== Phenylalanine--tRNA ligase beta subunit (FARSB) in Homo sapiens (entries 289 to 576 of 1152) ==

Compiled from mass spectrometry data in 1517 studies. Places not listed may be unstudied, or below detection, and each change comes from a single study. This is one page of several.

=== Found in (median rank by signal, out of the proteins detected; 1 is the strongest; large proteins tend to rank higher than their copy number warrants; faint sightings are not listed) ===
- AML cells | no. 670 of 5800 (4 studies, 470 to 1900)
- H4 neuroglioma cells | no. 510 of 3500 (1 study)
- AMO-1 cells | no. 550 of 3900 (2 studies, 330 to 760)
- AsPC-1 cells | no. 550 of 4000 (3 studies, 470 to 960)
- A431 cells | no. 690 of 6200 (4 studies, 610 to 770)
- skin organoid epidermis | no. 740 of 7100 (1 study)
- DLD-1 cells | no. 540 of 3800 (9 studies, middle half 490 to 590)
- IGROV1 cells | no. 630 of 5200 (1 study)
- pheochromocytoma cells | no. 530 of 3600 (1 study)
- RD cells (Homo sapiens with Enterovirus A71) | no. 450 of 2600 (1 study)
- SKOV3-IP1 cells | no. 700 of 6300 (1 study)
- pancreatic duct-like organoids | no. 640 of 5200 (2 studies, 500 to 780)
- 451Lu cells | no. 560 of 4000 (1 study)
- H1299 cells | no. 760 of 7300 (3 studies, 340 to 1100)
- thoracic aorta | no. 740 of 6800 (1 study)
- U937 cells | no. 650 of 5400 (6 studies, 260 to 1100)
- embryonic stem cells | no. 760 of 7100 (6 studies, 540 to 1200)
- Huh1 cells | no. 690 of 5900 (2 studies, 610 to 770)
- HFF-1 cells (Homo sapiens with Human betaherpesvirus 5) | no. 640 of 5100 (1 study)
- Huh7 cells (Homo sapiens with SARS coronavirus) | no. 730 of 6500 (1 study)
- iPSC-derived podocytes | no. 530 of 3400 (1 study)
- RERF-LC-KJ cells | no. 520 of 3300 (1 study)
- HEK293T cells (Homo sapiens with Severe acute respiratory syndrome coronavirus 2) | no. 660 of 5200 (1 study)
- memory T cells | no. 680 of 5500 (1 study)
- bone marrow stromal stem cells | no. 550 of 3700 (1 study)
- HBEC3-KT cells | no. 620 of 4600 (1 study)
- colon cancer cells | no. 720 of 6100 (1 study)
- stem cell-derived cerebral organoids | no. 680 of 5600 (1 study)
- glioblastoma tumor | no. 510 of 3100 (1 study)
- mammary epithelial and breast cancer cell lines | no. 600 of 4300 (1 study)
- SW480 cells | no. 740 of 6500 (9 studies, middle half 530 to 930)
- prefrontal cortex | no. 370 of 1600 (3 studies, 330 to 460)
- T-ALL cells | no. 640 of 4800 (2 studies, 620 to 660)
- THP-1 macrophages | no. 640 of 4800 (9 studies, middle half 490 to 850)
- Expi293F cells | no. 540 of 3400 (1 study)
- substantia nigra | no. 530 of 3200 (4 studies, 170 to 750)
- MDA-MB-468 cells | no. 700 of 5600 (5 studies, 620 to 1100)
- H9 embryonic stem cells | no. 630 of 4600 (1 study)
- THP-1 cells | no. 620 of 4400 (20 studies, middle half 500 to 740)
- NLF cells | no. 560 of 3600 (1 study)
- DU145 cells | no. 740 of 6200 (2 studies, 720 to 750)
- DKFZ-BT66 cells | no. 710 of 5700 (1 study)
- iPSC-derived cardiac cells | no. 780 of 6800 (1 study)
- Mono-Mac-6 cells | no. 730 of 6000 (1 study)
- pancreatic stellate cells | no. 480 of 2600 (2 studies, 390 to 580)
- OE19 cells | no. 540 of 3200 (1 study)
- double-positive cells | no. 720 of 5800 (1 study)
- MelJuSo cells | no. 670 of 5000 (2 studies, 550 to 790)
- Flp-In T-REx 293 cells | no. 860 of 8300 (1 study)
- lentoid bodies | no. 880 of 8700 (1 study)
- PL45 cells | no. 470 of 2500 (1 study)
- glioblastoma | no. 570 of 3600 (7 studies, 350 to 850)
- AC16 cells | no. 760 of 6500 (2 studies, 730 to 800)
- HT-29 cells | no. 800 of 7100 (6 studies, 700 to 1100)
- THP-1 cells (Homo sapiens with Semliki Forest virus) | no. 670 of 4900 (1 study)
- valve interstitial cells | no. 840 of 7600 (1 study)
- retina | no. 620 of 4100 (2 studies, 410 to 820)
- bone marrow plasma cells | no. 680 of 4900 (2 studies, 640 to 710)
- NT2 cells | no. 750 of 6100 (2 studies, 740 to 760)
- osteoblasts | no. 810 of 7100 (1 study)
- MOLT-16 cells | no. 560 of 3400 (1 study)
- liver sinusoidal endothelial cells | no. 800 of 6800 (1 study)
- temporal lobe | no. 600 of 3800 (1 study)
- HEK293A cells | no. 640 of 4400 (1 study)
- parietal cortex | no. 590 of 3700 (1 study)
- prostate cancer organoids | no. 830 of 7100 (1 study)
- HepG2 cells | no. 750 of 5800 (21 studies, middle half 660 to 1000)
- fibroblasts | no. 740 of 5700 (6 studies, 370 to 1100)
- HCC38 cells | no. 300 of 960 (1 study)
- BT40 cells | no. 670 of 4600 (1 study)
- colon organoids | no. 570 of 3300 (3 studies, 280 to 880)
- HEK293 cells | no. 720 of 5300 (54 studies, middle half 550 to 890)
- ABC-1 cells | no. 570 of 3300 (1 study)
- aortic smooth muscle cells | no. 720 of 5300 (1 study)
- ovarian carcinoma | no. 660 of 4400 (1 study)
- leukemic stem/progenitor cells | no. 880 of 7800 (1 study)
- keratinocytes | no. 640 of 4100 (6 studies, 260 to 1000)
- A431/CCKBR cells | no. 600 of 3500 (1 study)
- pancreatic tumor epithelium | no. 560 of 3200 (1 study)
- aortic endothelial cells | no. 790 of 6100 (2 studies, 760 to 810)
- CD3+ T cells | no. 560 of 3100 (1 study)
- HT-1080 cells | no. 710 of 5000 (5 studies, 300 to 790)
- CCRF-CEM cells | no. 610 of 3600 (1 study)
- cartilage chondrocytes | no. 560 of 3100 (1 study)
- MV4-11 cells | no. 800 of 6300 (6 studies, 620 to 960)
- SK-MEL-2 cells | no. 820 of 6600 (1 study)
- mesenchymal stem cells | no. 700 of 4800 (4 studies, 420 to 1600)
- A1847 cells | no. 670 of 4400 (1 study)
- organotypic epidermis | no. 830 of 6700 (1 study)
- OSU-CLL cells | no. 300 of 840 (1 study)
- HPNE cells | no. 720 of 4900 (1 study)
- germinal vesicle oocytes | no. 790 of 6000 (1 study)
- UM-UC-3 cells | no. 660 of 4100 (2 studies, 550 to 760)
- 2-cell embryo | no. 800 of 6100 (1 study)
- Hs 766T cells | no. 500 of 2400 (2 studies, 470 to 530)
- paraganglioma | no. 600 of 3500 (1 study)
- HD-MB03 cells | no. 680 of 4300 (2 studies, 470 to 880)
- RMG-1 cells | no. 520 of 2500 (1 study)
- pluripotent stem cell-derived neurons | no. 660 of 4100 (1 study)
- MDA-MB-415 cells | no. 660 of 4000 (1 study)
- synovial membrane | no. 870 of 7000 (1 study)
- gastric tumor tissue | no. 400 of 1500 (1 study)
- HPB-ALL cells | no. 590 of 3200 (1 study)
- iPSC-derived dopaminergic neurons | no. 980 of 8800 (1 study)
- NCI-H1975 cells | no. 770 of 5500 (2 studies, 690 to 860)
- T24 cells | no. 690 of 4400 (4 studies, 360 to 770)
- jejunal enteroids | no. 860 of 6700 (1 study)
- exocrine pancreas parenchyma | no. 520 of 2500 (1 study)
- ovarian tumor | no. 900 of 7300 (3 studies, 810 to 1100)
- cerebellar cortex | no. 360 of 1100 (2 studies, 260 to 450)
- motor cortex | no. 580 of 3000 (1 study)
- HPAF-II cells | no. 550 of 2700 (3 studies, 520 to 610)
- CD34+ bone marrow cells | no. 680 of 4100 (1 study)
- SH-SY5Y cells | no. 890 of 7100 (15 studies, middle half 740 to 1300)
- NCH82 cells | no. 540 of 2600 (1 study)
- VM-Cub-1 cells | no. 520 of 2400 (1 study)
- cardiac endothelial cells | no. 970 of 8400 (1 study)
- stem cell-derived cardiomyocyte aggregates | no. 670 of 4000 (1 study)
- subplate | no. 310 of 830 (1 study)
- VL-17A cells | no. 840 of 6100 (1 study)
- endothelial cells | no. 550 of 2700 (2 studies, 380 to 730)
- HCC1937 cells | no. 680 of 4100 (1 study)
- patient-derived glioblastoma cells | no. 690 of 4100 (1 study)
- Kasumi-1 cells | no. 720 of 4500 (3 studies, 710 to 1700)
- air-liquid interface bronchial epithelial cultures (Homo sapiens with Rhinovirus C) | no. 470 of 1900 (1 study)
- U2OS cells | no. 760 of 5000 (19 studies, middle half 620 to 900)
- RH36 cells | no. 700 of 4300 (1 study)
- testis | no. 670 of 3900 (2 studies, 560 to 780)
- liver endothelial cells | no. 1000 of 8400 (1 study)
- Patu-T cells | no. 570 of 2800 (1 study)
- A549-ACE2 cells (Homo sapiens with Severe acute respiratory syndrome-related coronavirus) | no. 820 of 5700 (1 study)
- iPSC-derived astrocytes | no. 900 of 6800 (4 studies, 780 to 2100)
- embryoid bodies | no. 930 of 7200 (1 study)
- LM3 cells | no. 790 of 5300 (1 study)
- synovial fibroblasts | no. 840 of 6000 (1 study)
- left atrium | no. 800 of 5300 (1 study)
- decidua | no. 480 of 1900 (1 study)
- Huh7 cells | no. 890 of 6500 (14 studies, middle half 730 to 1300)
- MCF7 cells | no. 720 of 4200 (36 studies, middle half 570 to 1100)
- SCC61 cells | no. 640 of 3300 (1 study)
- intestinal organoid monolayers (Homo sapiens with microbial community) | no. 880 of 6300 (1 study)
- MFM223 and MDA-MB-231 cells | no. 920 of 6900 (1 study)
- BEAS-2B cells | no. 800 of 5100 (2 studies, 700 to 890)
- brown adipocytes | no. 610 of 3100 (1 study)
- differentiated neural progenitor cells | no. 860 of 5900 (1 study)
- SUIT-2 cells | no. 530 of 2300 (2 studies, 500 to 560)
- activated CD4+ T cells | no. 650 of 3400 (1 study)
- prostate tumor xenograft | no. 430 of 1500 (1 study)
- neural progenitor cells | no. 840 of 5700 (5 studies, 570 to 1200)
- CD4+ T cells | no. 800 of 5200 (4 studies, 460 to 1800)
- bone marrow leukemic blasts | no. 520 of 2200 (1 study)
- Hs68 cells | no. 380 of 1200 (1 study)
- bronchial epithelial cells (Homo sapiens with Severe acute respiratory syndrome-related coronavirus) | no. 820 of 5400 (1 study)
- peripheral blood leukemia cells | no. 840 of 5600 (3 studies, 720 to 980)
- WI-38 cells | no. 560 of 2500 (1 study)
- LOUCY cells | no. 680 of 3600 (1 study)
- MOLM-13 cells | no. 780 of 4800 (4 studies, 510 to 1000)
- sensorimotor cortex | no. 640 of 3200 (1 study)
- CaOV3 cells | no. 800 of 5000 (1 study)
- coronary artery smooth muscle cells | no. 680 of 3600 (2 studies, 630 to 730)
- HepAD38 cells | no. 750 of 4400 (1 study)
- chronic lymphocytic leukemia cells | no. 700 of 3800 (3 studies, 420 to 860)
- colon | no. 750 of 4300 (8 studies, middle half 670 to 910)
- melanoma | no. 980 of 7300 (3 studies, 910 to 1700)
- blood outgrowth endothelial cells | no. 1000 of 8300 (1 study)
- BT-549 cells | no. 880 of 5900 (4 studies, 620 to 1500)
- ARPE-19 cells | no. 930 of 6600 (2 studies, 740 to 1100)
- peripheral blood leukocytes | no. 730 of 4100 (1 study)
- HMC3 cells | no. 1000 of 8100 (2 studies, 780 to 1300)
- NUGC-4 cells | no. 550 of 2300 (1 study)
- pluripotent stem cells | no. 860 of 5600 (1 study)
- HUVEC | no. 900 of 6000 (7 studies, 390 to 1000)
- ReN-derived astrocytes | no. 560 of 2300 (1 study)
- hematopoietic stem cells | no. 680 of 3500 (1 study)
- iPSC-derived midbrain progenitor cells | no. 950 of 6700 (1 study)
- right atrium | no. 840 of 5200 (2 studies, 810 to 870)
- HaCaT cells | no. 580 of 2500 (9 studies, middle half 350 to 700)
- conventional CD4+ T cells | no. 640 of 3000 (1 study)
- LPS141 cells | no. 950 of 6600 (1 study)
- A375 cells | no. 870 of 5600 (16 studies, middle half 700 to 1000)
- SQ20B cells | no. 670 of 3200 (1 study)
- astrocytes | no. 740 of 4000 (3 studies, 480 to 790)
- HUVEC-CS cells | no. 910 of 5900 (1 study)
- middle temporal gyrus | no. 670 of 3200 (1 study)
- pancreatic cancer cells | no. 930 of 6300 (3 studies, 140 to 1300)
- breast | no. 770 of 4200 (4 studies, 570 to 1000)
- UMRC-2 cells | no. 580 of 2400 (1 study)
- chorionic villi | no. 460 of 1500 (1 study)
- occipital cortex | no. 740 of 3800 (1 study)
- tonsil | no. 840 of 5000 (1 study)
- ChiPS4 cells | no. 740 of 3900 (1 study)
- BT-474 cells | no. 910 of 5800 (4 studies, 460 to 940)
- iPSC-derived midbrain dopaminergic neurons | no. 990 of 6800 (2 studies, 870 to 1100)
- A2780 cells | no. 940 of 6100 (4 studies, 590 to 1100)
- NCI-H23 cells | no. 890 of 5400 (2 studies, 830 to 950)
- Huh7 cells (Homo sapiens with MERS coronavirus) | no. 1000 of 6900 (1 study)
- P12-ICHIKAWA cells | no. 700 of 3300 (1 study)
- A549 cells (Homo sapiens with Severe acute respiratory syndrome coronavirus 2) | no. 770 of 4100 (4 studies, 260 to 1100)
- breast tumor | no. 740 of 3700 (8 studies, middle half 640 to 790)
- regulatory T cells | no. 680 of 3100 (1 study)
- peripheral blood mononuclear cells | no. 940 of 5900 (5 studies, 330 to 1000)
- diffuse intrinsic pontine glioma cells | no. 620 of 2600 (1 study)
- JSQ-3 cells | no. 700 of 3300 (1 study)
- induced regulatory T cells | no. 720 of 3500 (1 study)
- CD4+ CAR-T cells | no. 870 of 5100 (1 study)
- bronchial epithelial cells (Homo sapiens with Severe acute respiratory syndrome coronavirus 2) | no. 900 of 5400 (1 study)
- colon goblet cells | no. 1000 of 6800 (1 study)
- BeWo b30 cells | no. 780 of 4000 (1 study)
- SW48 cells | no. 710 of 3400 (1 study)
- ventricular zone | no. 620 of 2600 (1 study)
- KARPAS-45 cells | no. 710 of 3400 (1 study)
- HPDE cells | no. 620 of 2500 (1 study)
- dermal fibroblasts | no. 910 of 5300 (10 studies, middle half 900 to 1300)
- Ishikawa cells | no. 910 of 5400 (2 studies, 680 to 1100)
- ECRF24 cells | no. 720 of 3300 (1 study)
- SUP-T1 cells | no. 650 of 2700 (2 studies, 540 to 760)
- MO3.13 cells | no. 560 of 2000 (3 studies, 360 to 1000)
- neural stem cells | no. 1200 of 8400 (2 studies, 900 to 1400)
- brainstem organoids | no. 690 of 3000 (1 study)
- Caki-1 cells | no. 670 of 2800 (2 studies, 640 to 690)
- AML blasts | no. 960 of 5800 (2 studies, 800 to 1100)
- medial ganglionic eminence | no. 350 of 760 (1 study)
- monocytes (Homo sapiens with Zika virus) | no. 680 of 2800 (1 study)
- SCC-25 cells | no. 720 of 3300 (1 study)
- lung adenocarcinoma cells | no. 950 of 5600 (3 studies, 580 to 1700)
- acute myeloid leukemia cells | no. 830 of 4300 (1 study)
- astrocytes (Homo sapiens with Severe acute respiratory syndrome coronavirus 2) | no. 950 of 5600 (1 study)
- WPMY-1 cells | no. 700 of 3100 (1 study)
- JHOC-5 cells | no. 1100 of 6900 (2 studies, 1000 to 1100)
- THP-1 cells (Homo sapiens with Mycobacterium marinum) | no. 700 of 3100 (1 study)
- BT-20 cells | no. 990 of 6000 (2 studies, 950 to 1000)
- NIH:OVCAR-3 cells | no. 900 of 4900 (1 study)
- 92-1 cells | no. 690 of 2900 (1 study)
- ALL-SIL cells | no. 740 of 3300 (1 study)
- T cells | no. 790 of 3700 (7 studies, 360 to 1000)
- AC16 cells (Homo sapiens with Severe acute respiratory syndrome coronavirus 2) | no. 850 of 4400 (1 study)
- CFPAC-1 cells | no. 600 of 2200 (2 studies, 550 to 660)
- SK-BR-3 cells | no. 970 of 5600 (3 studies, 450 to 1900)
- hepatic stellate cells | no. 1000 of 6400 (1 study)
- OVCAR-3 cells | no. 1100 of 7300 (3 studies, 960 to 1400)
- retinal pigment epithelium | no. 1100 of 7100 (1 study)
- cerebellum | no. 800 of 3700 (5 studies, 560 to 2000)
- C-28/I2 cells | no. 810 of 3800 (1 study)
- myoblasts | no. 680 of 2700 (2 studies, 550 to 800)
- HSB-2 cells | no. 750 of 3300 (1 study)
- olfactory neuroepithelial cells | no. 710 of 2900 (1 study)
- metastatic tumor | no. 600 of 2100 (1 study)
- skin fibroblasts | no. 840 of 4100 (9 studies, middle half 690 to 1000)
- left ventricle | no. 930 of 5000 (5 studies, 600 to 1500)
- NCI-H838 cells | no. 740 of 3100 (1 study)
- heart left ventricle | no. 860 of 4300 (4 studies, 390 to 1200)
- nasal epithelium ALI culture (Homo sapiens with Severe acute respiratory syndrome coronavirus 2) | no. 860 of 4300 (1 study)
- dermal lymphatic endothelial cells | no. 900 of 4600 (1 study)
- SK-OV-3 cells | no. 870 of 4400 (4 studies, 800 to 1300)
- mammary xenograft tumor (Homo sapiens with Mus musculus) | no. 1200 of 8100 (1 study)
- lung | no. 840 of 4000 (8 studies, middle half 760 to 1100)
- MUTZ-3 cells | no. 850 of 4200 (1 study)
- esophagus | no. 700 of 2800 (6 studies, 480 to 930)
- Caki-2 cells | no. 760 of 3300 (1 study)
- NBL-S cells | no. 820 of 3900 (1 study)
- nasal epithelium ALI culture | no. 870 of 4300 (1 study)
- meibomian gland carcinoma cells | no. 810 of 3800 (1 study)
- OVCAR-8 cells | no. 1000 of 6000 (3 studies, 500 to 1100)
- HGEK-16 gingival keratinocytes (Homo sapiens with Aggregatibacter aphrophilus) | no. 760 of 3300 (1 study)
- pancreatic tumor | no. 950 of 5100 (4 studies, 670 to 1200)
- urothelial tumoroids | no. 820 of 3800 (1 study)
- dorsal subventricular zone | no. 370 of 770 (1 study)
- KURAMOCHI cells | no. 950 of 5100 (1 study)
- naive B cells | no. 770 of 3300 (2 studies, 740 to 790)
- iPSC-derived cardiomyocytes | no. 910 of 4600 (8 studies, middle half 810 to 1100)
- bone marrow stromal cells | no. 710 of 2800 (2 studies, 460 to 960)
- WM-266-4 cells | no. 670 of 2500 (1 study)
- iPSC-derived cortical neurons | no. 990 of 5500 (2 studies, 440 to 1500)
- lateral ganglionic eminence | no. 380 of 770 (1 study)
- H460 cells | no. 930 of 4800 (2 studies, 890 to 980)
- PL-21 cells | no. 1000 of 5700 (1 study)
- HEL cells | no. 1000 of 5500 (1 study)
- iPSC-derived microglia | no. 1100 of 6500 (3 studies, 770 to 1700)
- bronchial epithelial cells | no. 830 of 3700 (3 studies, 510 to 880)
- bronchoalveolar lavage fluid | no. 920 of 4600 (1 study)
- CD8+ T cells | no. 700 of 2600 (3 studies, 480 to 740)
- adipocytes | no. 830 of 3700 (2 studies, 450 to 1200)
- H226 cells | no. 770 of 3100 (1 study)
- coronary artery endothelial cells | no. 860 of 3900 (4 studies, 590 to 1100)
- urothelial tumor cells | no. 840 of 3700 (1 study)
- gingival fibroblasts (Homo sapiens with Human alphaherpesvirus 1) | no. 990 of 5200 (1 study)
- umbilical vein endothelial cells | no. 890 of 4100 (6 studies, 370 to 1200)
- amygdala | no. 580 of 1700 (1 study)